Cavia porcellus CSAD (Uncharacterized protein)

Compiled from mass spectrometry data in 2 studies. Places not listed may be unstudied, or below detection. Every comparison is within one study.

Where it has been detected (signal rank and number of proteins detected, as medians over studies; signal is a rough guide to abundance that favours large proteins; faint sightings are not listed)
• sclera | #710 of 6100 (1 study)
• choroid | #830 of 6700 (1 study)
• retina | #1200 of 6600 (1 study)
• cochlea | #690 of 1300 (1 study)